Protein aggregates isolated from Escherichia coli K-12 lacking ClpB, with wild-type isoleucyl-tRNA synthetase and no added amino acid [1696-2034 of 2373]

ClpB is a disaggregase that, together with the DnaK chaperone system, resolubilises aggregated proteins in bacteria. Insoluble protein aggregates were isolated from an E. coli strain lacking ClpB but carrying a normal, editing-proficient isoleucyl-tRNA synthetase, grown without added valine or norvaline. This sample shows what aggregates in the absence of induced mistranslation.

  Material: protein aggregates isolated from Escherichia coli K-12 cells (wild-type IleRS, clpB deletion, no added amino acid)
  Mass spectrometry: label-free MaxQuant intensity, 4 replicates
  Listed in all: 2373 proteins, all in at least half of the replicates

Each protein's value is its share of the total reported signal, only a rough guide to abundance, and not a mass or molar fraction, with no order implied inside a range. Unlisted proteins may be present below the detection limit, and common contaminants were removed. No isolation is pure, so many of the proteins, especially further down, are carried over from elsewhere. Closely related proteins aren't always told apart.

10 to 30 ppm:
  add
  amiC
  amyA
  ansA
  appB
  appY
  argO
  asmA
  baeR
  bcr
  bisC
  casC
  ccmA
  ccmC
  cdaR
  cdd
  chaB
  chbF
  citD
  coaD
  cobB
  cobS
  cpdB
  creB
  csdA
  cspI
  csqR
  csrA
  cstA
  cyaY
  def
  dgcQ
  dgcT
  dgoD
  dhaK
  dhaR
  dinJ
  dnaG
  dtd
  elaA
  elbB
  entD
  entH
  envZ
  eutR
  exuT
  fabG
  fabH
  fadR
  fdhE
  fdx
  feaR
  fieF
  fkpB
  fmt
  folA
  folK
  frc
  frdC
  frmB
  fumD
  gadX
  galE
  galP
  gatA
  ggaR
  glcG
  gldA
  glpD
  gmk
  gph
  gpr
  greA
  gutQ
  hemC
  hmp
  hpt
  hscB
  hslJ
  ibaG
  iclR
  idnO
  ilvY
  ispU
  kdpE
  lacI
  ldhA
  lsrF
  lsrR
  mak
  mdaB
  mdtK
  menD
  menF
  menH
  mepK
  mepS
  metI
  mioC
  mmuM
  mnmA
  mntR
  mppA
  mqo
  msrA
  murP
  mutH
  nadK
  nagA
  nagK
  nanR
  narY
  nfi
  nfo
  nhaR
  nhoA
  nikR
  nlpC
  nrdD
  nudJ
  ogt
  opgE
  paaX
  paaY
  panD
  panF
  panZ
  pbpG
  pdeL
  pldA
  pncC
  prfA
  prkB
  prlF
  puuB
  puuE
  qorA
  qseB
  queE
  racC
  rbsK
  recB
  recG
  recN
  recQ
  relB
  relE
  rfaH
  rfbC
  rffG
  ribB
  ribE
  rimJ
  rimL
  rimP
  rlmB
  rlmE
  rlmI
  rlmJ
  rna
  rnhB
  rnt
  rof
  rsfS
  rsmB
  rsxG
  sanA
  sapA
  sbcB
  sbcD
  sdhD
  sgbU
  sixA
  sodB
  sseB
  sspB
  surE
  tas
  tatB
  thiE
  tmk
  treB
  trhO
  trkH
  trmB
  trmO
  truD
  tsaC
  tsgA
  ttcA
  tus
  uacR
  ubiT
  uhpC
  ung
  uxuB
  uxuR
  waaB
  waaF
  waaP
  waaZ
  wbbJ
  xapR
  xerC
  xseA
  xynR
  yaeP
  yafJ
  yafS
  yagF
  yagL
  yaiA
  yaiL
  yajD
  yajL
  ybdZ
  ybhB
  ybhK
  ybjD
  ybjQ
  ybjS
  ycbB
  yccJ
  yceF
  yciE
  yciZ
  ycjF
  ydcY
  ydeI
  ydfI
  ydfZ
  yeaO
  yebV
  yebY
  yecD
  yeeA
  yefM
  yegR
  yfaY
  yfbV
  yfcD
  yfcH
  yfcL
  yffB
  yfiE
  ygaZ
  ygbI
  ygbT
  ygdG
  yggC
  yghB
  yhdE
  yhjJ
  yiaG
  yiaU
  yigL
  yihX
  yihY
  yiiS
  yjaH
  yjcZ
  yjhU
  yjjA
  ymdB
  ynjA
  ynjF
  yoaA
  yobA
  ypdC
  ypfH
  yqcA
  yqfB
  yqgF
  yqjA
  yqjH
  yraQ
  yrbL
  yrfF
  ysgA
  znuA
  zur

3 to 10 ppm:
  aaeR
  acrR
  alr
  aroM
  chbB
  cysE
  dnaQ
  fadJ
  galR
  gloA
  gloB
  gsk
  hofM
  idnR
  insF5/insF4/insF3/…
  lhr
  malI
  malZ
  mlc
  moeB
  mutT
  nirB
  nlpE
  nuoA
  otnI
  pabA
  pabB
  paoB
  pqiA
  pqiC
  pxpA
  rmf
  rnk
  rpsQ
  rseA
  ruvA
  sbmC
  ssuB
  tabA
  trmH
  truA
  yafV
  yahB
  yahG
  ychN
  yciC
  ydfC
  yecM
  yfhH
  yfiC
  yfiH
  ygfB
  ygiD
  ygjV
  yhgE
  yihT
  yjiT
  yrbG